## Proteome of human BT474 breast cancer cells grown as 3D spheroids (rows 1–341 of 4782)

BT474 is a luminal breast cancer cell line with amplification of the HER2 (ERBB2) gene. The cells were grown alone for a week as spheroids in ultra-low-attachment plates in a serum-free mammary medium. They were then dissociated and sorted by flow cytometry. These spheroids were the baseline for co-culture with neural progenitor cells derived from human embryonic stem cells.

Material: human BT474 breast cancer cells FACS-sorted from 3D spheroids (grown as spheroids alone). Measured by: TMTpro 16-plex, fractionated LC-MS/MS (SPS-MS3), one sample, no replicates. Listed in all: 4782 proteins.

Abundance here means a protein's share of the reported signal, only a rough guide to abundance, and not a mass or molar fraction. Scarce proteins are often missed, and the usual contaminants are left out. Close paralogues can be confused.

Neuroblast differentiation-associated protein AHNAK (AHNAK): 1.3%; Heat shock protein HSP 90-alpha (HSP90AA1): 0.94%; Keratin, type II cytoskeletal 8 (KRT8): 0.78%; Plectin (PLEC): 0.75%; Glyceraldehyde-3-phosphate dehydrogenase (GAPDH): 0.72%; Transitional endoplasmic reticulum ATPase (VCP): 0.7%; Heat shock cognate 71 kDa protein (HSPA8): 0.62%; Keratin, type II cytoskeletal 7 (KRT7): 0.5%; Stress-induced-phosphoprotein 1 (STIP1): 0.49%; Prelamin-A/C (LMNA): 0.46%; Keratin, type I cytoskeletal 18 (KRT18): 0.46%; Myosin-9 (MYH9): 0.45%; Filamin-B (FLNB): 0.41%; Nucleolin (NCL): 0.39%; Heat shock protein HSP 90-beta (HSP90AB1): 0.39%; Alpha-actinin-4 (ACTN4): 0.38%; Peptidyl-prolyl cis-trans isomerase FKBP4 (FKBP4): 0.38%.
Endoplasmic reticulum chaperone BiP (HSPA5): 0.37%; Desmoplakin (DSP): 0.36%; 60 kDa heat shock protein, mitochondrial (HSPD1): 0.36%; Filamin-A (FLNA): 0.35%; Spectrin alpha chain, non-erythrocytic 1 (SPTAN1): 0.35%; Ubiquitin-like modifier-activating enzyme 1 (UBA1): 0.34%; Stress-70 protein, mitochondrial (HSPA9): 0.33%; Pyruvate kinase PKM (PKM): 0.33%; Clathrin heavy chain 1 (CLTC): 0.32%; Fatty acid synthase (FASN): 0.3%; Heterogeneous nuclear ribonucleoprotein K (HNRNPK): 0.3%; Phosphoglycerate kinase 1 (PGK1): 0.3%; Nucleoside diphosphate kinase B (NME2): 0.3%; Alpha-enolase (ENO1): 0.3%; Heterogeneous nuclear ribonucleoprotein M (HNRNPM): 0.29%; Alpha-actinin-1 (ACTN1): 0.29%; Cytoplasmic dynein 1 heavy chain 1 (DYNC1H1): 0.28%.
Glucose-6-phosphate isomerase (GPI): 0.27%; Hexokinase-1 (HK1): 0.27%; Elongation factor 2 (EEF2): 0.27%; Protein disulfide-isomerase (P4HB): 0.27%; Heterogeneous nuclear ribonucleoproteins A2/B1 (HNRNPA2B1): 0.26%; Keratin, type I cytoskeletal 19 (KRT19): 0.26%; DNA damage-binding protein 1 (DDB1): 0.26%; Rab GDP dissociation inhibitor beta (GDI2): 0.25%; Endoplasmin (HSP90B1): 0.23%; Glutathione synthetase (GSS): 0.23%; Non-POU domain-containing octamer-binding protein (NONO): 0.23%; Gelsolin (GSN): 0.22%; Heterogeneous nuclear ribonucleoprotein U (HNRNPU): 0.22%; Ras GTPase-activating-like protein IQGAP1 (IQGAP1): 0.22%; Polyadenylate-binding protein 1 (PABPC1): 0.22%; Nucleoprotein TPR (TPR): 0.22%; Heterogeneous nuclear ribonucleoprotein A1 (HNRNPA1): 0.22%.
Protein disulfide-isomerase A3 (PDIA3): 0.22%; Eukaryotic translation initiation factor 4 gamma 1 (EIF4G1): 0.21%; T-complex protein 1 subunit theta (CCT8): 0.21%; Peroxiredoxin-1 (PRDX1): 0.21%; X-ray repair cross-complementing protein 6 (XRCC6): 0.21%; Heat shock 70 kDa protein 1A (HSPA1A): 0.21%; Polyadenylate-binding protein 4 (PABPC4): 0.2%; Protein disulfide-isomerase A4 (PDIA4): 0.2%; Spectrin beta chain, non-erythrocytic 1 (SPTBN1): 0.2%; Peptidyl-prolyl cis-trans isomerase A (PPIA): 0.2%; ATP synthase F(1) complex subunit alpha, mitochondrial (ATP5F1A): 0.2%; Heterogeneous nuclear ribonucleoprotein A3 (HNRNPA3): 0.2%; Splicing factor, proline- and glutamine-rich (SFPQ): 0.2%; Fructose-bisphosphate aldolase A (ALDOA): 0.2%; Annexin A6 (ANXA6): 0.2%; 14-3-3 protein epsilon (YWHAE): 0.19%; Aspartate aminotransferase, mitochondrial (GOT2): 0.19%.
Ezrin (EZR): 0.19%; Rho GDP-dissociation inhibitor 1 (ARHGDIA): 0.19%; Malate dehydrogenase, mitochondrial (MDH2): 0.19%; Activated RNA polymerase II transcriptional coactivator p15 (SUB1): 0.18%; X-ray repair cross-complementing protein 5 (XRCC5): 0.18%; Elongation factor 1-alpha 2 (EEF1A2): 0.18%; Calpain-1 catalytic subunit (CAPN1): 0.17%; General transcription factor II-I (GTF2I): 0.17%; Vimentin (VIM): 0.17%; ATP synthase F(1) complex subunit beta, mitochondrial (ATP5F1B): 0.17%; Tropomyosin alpha-3 chain (TPM3): 0.17%; Profilin-1 (PFN1): 0.17%; Heterogeneous nuclear ribonucleoproteins C1/C2 (HNRNPC): 0.17%; Protein SET (SET): 0.17%; T-complex protein 1 subunit beta (CCT2): 0.17%; Vinculin (VCL): 0.16%; Aldehyde dehydrogenase, mitochondrial (ALDH2): 0.16%.
Tubulin beta-3 chain (TUBB3): 0.16%; Talin-1 (TLN1): 0.16%; Lupus La protein (SSB): 0.16%; Alanine--tRNA ligase, cytoplasmic (AARS1): 0.16%; Heterogeneous nuclear ribonucleoprotein R (HNRNPR): 0.16%; Interleukin enhancer-binding factor 3 (ILF3): 0.16%; Probable ATP-dependent RNA helicase DDX17 (DDX17): 0.16%; Eukaryotic translation initiation factor 3 subunit A (EIF3A): 0.16%; Poly [ADP-ribose] polymerase 1 (PARP1): 0.16%; Heterogeneous nuclear ribonucleoprotein Q (SYNCRIP): 0.16%; Rab GDP dissociation inhibitor alpha (GDI1): 0.16%; Serine/arginine-rich splicing factor 1 (SRSF1): 0.16%; Leucine-rich PPR motif-containing protein, mitochondrial (LRPPRC): 0.15%; Transketolase (TKT): 0.15%; Glycine--tRNA ligase (GARS1): 0.15%; Annexin A2 (ANXA2): 0.15%; Neutral alpha-glucosidase AB (GANAB): 0.15%.
Actin, cytoplasmic 1 (ACTB): 0.15%; C-1-tetrahydrofolate synthase, cytoplasmic (MTHFD1): 0.14%; Obg-like ATPase 1 (OLA1): 0.14%; Isocitrate dehydrogenase [NADP] cytoplasmic (IDH1): 0.14%; Annexin A3 (ANXA3): 0.14%; Nuclear mitotic apparatus protein 1 (NUMA1): 0.14%; Peroxiredoxin-6 (PRDX6): 0.14%; Delta-1-pyrroline-5-carboxylate dehydrogenase, mitochondrial (ALDH4A1): 0.13%; Matrin-3 (MATR3): 0.13%; Peroxisomal multifunctional enzyme type 2 (HSD17B4): 0.13%; Eukaryotic translation initiation factor 3 subunit B (EIF3B): 0.13%; E3 ubiquitin-protein ligase HUWE1 (HUWE1): 0.13%; Tropomyosin alpha-1 chain (TPM1): 0.13%; Asparagine--tRNA ligase, cytoplasmic (NARS1): 0.13%; Citrate synthase, mitochondrial (CS): 0.13%; Interleukin enhancer-binding factor 2 (ILF2): 0.13%; Glutamate dehydrogenase 1, mitochondrial (GLUD1): 0.13%.
ATP-citrate synthase (ACLY): 0.13%; UDP-glucose 6-dehydrogenase (UGDH): 0.13%; Calcyclin-binding protein (CACYBP): 0.13%; 6-phosphogluconate dehydrogenase, decarboxylating (PGD): 0.12%; Isoleucine--tRNA ligase, cytoplasmic (IARS1): 0.12%; Bifunctional phosphoribosylaminoimidazole carboxylase/phosphoribosylaminoimidazole succinocarboxamide synthetase (PAICS): 0.12%; Transcription intermediary factor 1-beta (TRIM28): 0.12%; DNA-dependent protein kinase catalytic subunit (PRKDC): 0.12%; Glucosidase 2 subunit beta (PRKCSH): 0.12%; Microtubule-actin cross-linking factor 1, isoforms 1/2/3/4/5 (MACF1): 0.12%; Arginine--tRNA ligase, cytoplasmic (RARS1): 0.12%; General vesicular transport factor p115 (USO1): 0.12%; Staphylococcal nuclease domain-containing protein 1 (SND1): 0.12%; Regulator of nonsense transcripts 1 (UPF1): 0.12%; Small ribosomal subunit protein uS3 (RPS3): 0.12%; RNA-splicing ligase RtcB homolog (RTCB): 0.12%; Glycogen phosphorylase, brain form (PYGB): 0.12%.
Double-stranded RNA-binding protein Staufen homolog 1 (STAU1): 0.12%; Spliceosome RNA helicase DDX39B (DDX39B): 0.12%; Puromycin-sensitive aminopeptidase (NPEPPS): 0.12%; Large ribosomal subunit protein uL18 (RPL5): 0.12%; Hsp90 co-chaperone Cdc37 (CDC37): 0.12%; Epiplakin (EPPK1): 0.12%; Tubulin alpha-1A chain (TUBA1A): 0.12%; Heterogeneous nuclear ribonucleoprotein D0 (HNRNPD): 0.12%; Myosin-14 (MYH14): 0.12%; Cathepsin D (CTSD): 0.11%; Ubiquitin thioesterase OTUB1 (OTUB1): 0.11%; 26S proteasome regulatory subunit 6A (PSMC3): 0.11%; Serine/arginine-rich splicing factor 9 (SRSF9): 0.11%; Very long-chain specific acyl-CoA dehydrogenase, mitochondrial (ACADVL): 0.11%; Exportin-2 (CSE1L): 0.11%; Threonine--tRNA ligase 1, cytoplasmic (TARS1): 0.11%; Heterogeneous nuclear ribonucleoprotein A/B (HNRNPAB): 0.11%.
Elongation factor 1-alpha 1 (EEF1A1): 0.11%; Splicing factor 3B subunit 2 (SF3B2): 0.11%; Programmed cell death 6-interacting protein (PDCD6IP): 0.11%; Eukaryotic initiation factor 4A-II (EIF4A2): 0.11%; Heterogeneous nuclear ribonucleoprotein L (HNRNPL): 0.11%; Vigilin (HDLBP): 0.11%; POTE ankyrin domain family member I (POTEI): 0.11%; Dynamin-2 (DNM2): 0.11%; Elongation factor 1-gamma (EEF1G): 0.11%; Lysine--tRNA ligase (KARS1): 0.11%; T-complex protein 1 subunit epsilon (CCT5): 0.11%; 26S proteasome non-ATPase regulatory subunit 3 (PSMD3): 0.11%; Carnitine O-acetyltransferase (CRAT): 0.11%; Ubiquitin carboxyl-terminal hydrolase 7 (USP7): 0.11%; Valine--tRNA ligase (VARS1): 0.11%; Filamin-C (FLNC): 0.11%; START domain-containing protein 10 (STARD10): 0.11%.
Splicing factor 3B subunit 3 (SF3B3): 0.11%; Dipeptidyl peptidase 3 (DPP3): 0.11%; Splicing factor 3B subunit 1 (SF3B1): 0.11%; Calreticulin (CALR): 0.1%; Aspartate aminotransferase, cytoplasmic (GOT1): 0.1%; Splicing factor 3A subunit 1 (SF3A1): 0.1%; Coiled-coil domain-containing protein 6 (CCDC6): 0.1%; Heat shock 70 kDa protein 4 (HSPA4): 0.1%; Bifunctional purine biosynthesis protein ATIC (ATIC): 0.1%; FACT complex subunit SSRP1 (SSRP1): 0.1%; Myosin-10 (MYH10): 0.1%; Peptidyl-prolyl cis-trans isomerase FKBP3 (FKBP3): 0.1%; FACT complex subunit SPT16 (SUPT16H): 0.1%; Bifunctional glutamate/proline--tRNA ligase (EPRS1): 0.1%; Cytosolic non-specific dipeptidase (CNDP2): 0.1%; Purine nucleoside phosphorylase (PNP): 0.099%; Myosin regulatory light chain 12B (MYL12B): 0.098%.
Fumarate hydratase, mitochondrial (FH): 0.098%; Heterogeneous nuclear ribonucleoprotein U-like protein 1 (HNRNPUL1): 0.098%; Aldo-keto reductase family 1 member A1 (AKR1A1): 0.097%; Kinectin (KTN1): 0.097%; Transaldolase (TALDO1): 0.097%; ATP-dependent RNA helicase A (DHX9): 0.097%; Ubiquitin carboxyl-terminal hydrolase 5 (USP5): 0.096%; Thioredoxin-like protein 1 (TXNL1): 0.096%; Heterogeneous nuclear ribonucleoprotein F (HNRNPF): 0.095%; Tyrosine-protein phosphatase non-receptor type 1 (PTPN1): 0.095%; Periplakin (PPL): 0.094%; 14-3-3 protein gamma (YWHAG): 0.094%; Unconventional myosin-VI (MYO6): 0.093%; Asparagine synthetase [glutamine-hydrolyzing] (ASNS): 0.093%; Leucine--tRNA ligase, cytoplasmic (LARS1): 0.093%; Far upstream element-binding protein 3 (FUBP3): 0.092%; Kinesin-1 heavy chain (KIF5B): 0.092%.
Peroxiredoxin-2 (PRDX2): 0.092%; Cullin-associated NEDD8-dissociated protein 1 (CAND1): 0.092%; Ubiquitin carboxyl-terminal hydrolase 14 (USP14): 0.091%; Transcription elongation factor SPT6 (SUPT6H): 0.091%; Histidine--tRNA ligase, cytoplasmic (HARS1): 0.09%; Junction plakoglobin (JUP): 0.09%; ELAV-like protein 1 (ELAVL1): 0.09%; Pre-mRNA-processing-splicing factor 8 (PRPF8): 0.09%; Hypoxia up-regulated protein 1 (HYOU1): 0.089%; Aminopeptidase B (RNPEP): 0.089%; Eukaryotic peptide chain release factor GTP-binding subunit ERF3A (GSPT1): 0.089%; L-lactate dehydrogenase A chain (LDHA): 0.089%; Catenin alpha-1 (CTNNA1): 0.088%; Eukaryotic translation initiation factor 2 subunit 1 (EIF2S1): 0.088%; DNA repair nuclease/redox regulator APEX1 (APEX1): 0.088%; 14-3-3 protein beta/alpha (YWHAB): 0.088%; Ras GTPase-activating protein-binding protein 2 (G3BP2): 0.088%.
5'-3' exoribonuclease 2 (XRN2): 0.088%; DNA mismatch repair protein Msh2 (MSH2): 0.087%; Inorganic pyrophosphatase 2, mitochondrial (PPA2): 0.087%; Heterogeneous nuclear ribonucleoprotein H (HNRNPH1): 0.087%; 26S proteasome non-ATPase regulatory subunit 2 (PSMD2): 0.087%; Inosine-5'-monophosphate dehydrogenase 2 (IMPDH2): 0.086%; Hydroxymethylglutaryl-CoA synthase, cytoplasmic (HMGCS1): 0.086%; F-actin-capping protein subunit beta (CAPZB): 0.086%; Heterogeneous nuclear ribonucleoprotein U-like protein 2 (HNRNPUL2): 0.086%; Eukaryotic translation initiation factor 4H (EIF4H): 0.085%; Aspartate--tRNA ligase, cytoplasmic (DARS1): 0.085%; Elongation factor 1-delta (EEF1D): 0.085%; 10 kDa heat shock protein, mitochondrial (HSPE1): 0.085%; Endophilin-B2 (SH3GLB2): 0.084%; RNA-binding protein 12 (RBM12): 0.084%; ATP-dependent RNA helicase DHX15 (DHX15): 0.084%; Heat shock protein 75 kDa, mitochondrial (TRAP1): 0.084%.
Endoplasmic reticulum resident protein 29 (ERP29): 0.084%; Lamin-B2 (LMNB2): 0.084%; Proteasome activator complex subunit 1 (PSME1): 0.083%; E3 SUMO-protein ligase RanBP2 (RANBP2): 0.083%; Alpha-aminoadipic semialdehyde dehydrogenase (ALDH7A1): 0.083%; Eukaryotic translation initiation factor 5 (EIF5): 0.083%; mRNA export factor RAE1 (RAE1): 0.082%; Probable ATP-dependent RNA helicase DDX46 (DDX46): 0.082%; Apoptosis inhibitor 5 (API5): 0.082%; Fructose-1,6-bisphosphatase 1 (FBP1): 0.082%; Eukaryotic initiation factor 4A-I (EIF4A1): 0.082%; Lamin-B1 (LMNB1): 0.081%; Splicing factor 3A subunit 3 (SF3A3): 0.081%; Transcription elongation regulator 1 (TCERG1): 0.081%; Annexin A5 (ANXA5): 0.081%; Actin-related protein 3 (ACTR3): 0.081%; Cytoskeleton-associated protein 5 (CKAP5): 0.081%.
Proliferation-associated protein 2G4 (PA2G4): 0.08%; Adenylyl cyclase-associated protein 1 (CAP1): 0.08%; Major vault protein (MVP): 0.08%; ATP-dependent RNA helicase DDX1 (DDX1): 0.08%; Cold shock domain-containing protein E1 (CSDE1): 0.08%; RNA-binding protein FUS (FUS): 0.079%; Hepatoma-derived growth factor (HDGF): 0.079%; Isocitrate dehydrogenase [NADP], mitochondrial (IDH2): 0.079%; Isoleucine--tRNA ligase, mitochondrial (IARS2): 0.079%; 14-3-3 protein zeta/delta (YWHAZ): 0.079%; N-alpha-acetyltransferase 15, NatA auxiliary subunit (NAA15): 0.078%; Coatomer subunit alpha (COPA): 0.078%; CCR4-NOT transcription complex subunit 1 (CNOT1): 0.078%; Cytosol aminopeptidase (LAP3): 0.078%; DNA (cytosine-5)-methyltransferase 1 (DNMT1): 0.077%; Eukaryotic initiation factor 4A-III (EIF4A3): 0.077%; Glucose-6-phosphate 1-dehydrogenase (G6PD): 0.077%.
Chromodomain-helicase-DNA-binding protein 4 (CHD4): 0.076%; ATP-dependent 6-phosphofructokinase, platelet type (PFKP): 0.076%; U1 small nuclear ribonucleoprotein 70 kDa (SNRNP70): 0.076%; Hsc70-interacting protein (ST13): 0.075%; 116 kDa U5 small nuclear ribonucleoprotein component (EFTUD2): 0.075%; Tight junction protein 1 (TJP1): 0.075%; T-complex protein 1 subunit gamma (CCT3): 0.075%; Adenylate kinase isoenzyme 1 (AK1): 0.075%; Glyoxalase domain-containing protein 4 (GLOD4): 0.074%; Tyrosine--tRNA ligase, cytoplasmic (YARS1): 0.074%; RNA-binding motif protein, X chromosome (RBMX): 0.074%; Src substrate cortactin (CTTN): 0.074%; Importin subunit alpha-1 (KPNA2): 0.073%; Peroxiredoxin-5, mitochondrial (PRDX5): 0.073%; L-xylulose reductase (DCXR): 0.073%; Probable ATP-dependent RNA helicase DDX5 (DDX5): 0.073%; Oxysterol-binding protein 1 (OSBP): 0.073%.
Heterogeneous nuclear ribonucleoprotein D-like (HNRNPDL): 0.072%; 14-3-3 protein theta (YWHAQ): 0.072%; T-complex protein 1 subunit zeta (CCT6A): 0.072%; ATP-dependent RNA helicase DDX3X (DDX3X): 0.072%; Ribonucleoside-diphosphate reductase large subunit (RRM1): 0.072%; Golgin subfamily B member 1 (GOLGB1): 0.072%; Cleavage and polyadenylation specificity factor subunit 5 (NUDT21): 0.072%; Elongation factor G, mitochondrial (GFM1): 0.072%; Flavin reductase (NADPH) (BLVRB): 0.072%; Bcl-2-associated transcription factor 1 (BCLAF1): 0.072%; Electron transfer flavoprotein subunit beta (ETFB): 0.072%; Beta-hexosaminidase subunit alpha (HEXA): 0.072%; Paraspeckle component 1 (PSPC1): 0.071%; Pre-mRNA-processing factor 40 homolog A (PRPF40A): 0.071%; Serine/arginine repetitive matrix protein 2 (SRRM2): 0.071%; Nuclear migration protein nudC (NUDC): 0.071%; Phosphoglucomutase-1 (PGM1): 0.071%.
Spliceosome associated factor 3, U4/U6 recycling protein (SART3): 0.071%; SWI/SNF complex subunit SMARCC2 (SMARCC2): 0.071%; Receptor tyrosine-protein kinase erbB-2 (ERBB2): 0.07%; Coatomer subunit beta' (COPB2): 0.07%; NAD(P)H dehydrogenase [quinone] 1 (NQO1): 0.07%; Sterol carrier protein 2 (SCP2): 0.07%; Beta-hexosaminidase subunit beta (HEXB): 0.07%; Large ribosomal subunit protein uL10 (RPLP0): 0.07%; Protein transport protein Sec16A (SEC16A): 0.07%; T-complex protein 1 subunit eta (CCT7): 0.069%; Thyroid hormone receptor-associated protein 3 (THRAP3): 0.069%; Ras-related C3 botulinum toxin substrate 1 (RAC1): 0.069%; Actin-related protein 2 (ACTR2): 0.069%; U2 snRNP-associated SURP motif-containing protein (U2SURP): 0.069%; 26S proteasome non-ATPase regulatory subunit 11 (PSMD11): 0.069%; cAMP-dependent protein kinase type I-alpha regulatory subunit (PRKAR1A): 0.068%; Serine hydroxymethyltransferase, mitochondrial (SHMT2): 0.068%.
Histone H4 (H4C1): 0.068%; T-complex protein 1 subunit delta (CCT4): 0.068%; 26S proteasome non-ATPase regulatory subunit 6 (PSMD6): 0.067%; Probable ATP-dependent RNA helicase DDX23 (DDX23): 0.067%; Small ribosomal subunit protein uS2 (RPSA): 0.067%; 2-oxoglutarate dehydrogenase complex component E1 (OGDH): 0.067%; Proteasome subunit alpha type-3 (PSMA3): 0.066%; Histone H2B type 2-F (H2BC18): 0.066%; Cell division cycle and apoptosis regulator protein 1 (CCAR1): 0.066%; Lon protease homolog, mitochondrial (LONP1): 0.066%; Aconitate hydratase, mitochondrial (ACO2): 0.066%; Dihydrolipoyl dehydrogenase, mitochondrial (DLD): 0.065%; Tryptophan--tRNA ligase, cytoplasmic (WARS1): 0.065%; Heterogeneous nuclear ribonucleoprotein H3 (HNRNPH3): 0.065%; Serine/arginine-rich splicing factor 7 (SRSF7): 0.065%; Polypyrimidine tract-binding protein 1 (PTBP1): 0.065%; Vacuolar protein sorting-associated protein 26A (VPS26A): 0.065%.
Lamina-associated polypeptide 2, isoform alpha (TMPO): 0.065%.

Epithelial keratins 7, 8, 18 and 19 and desmoplakin appear among the most abundant proteins, alongside chaperones and glycolytic enzymes. These features mark BT474 as a luminal epithelial line.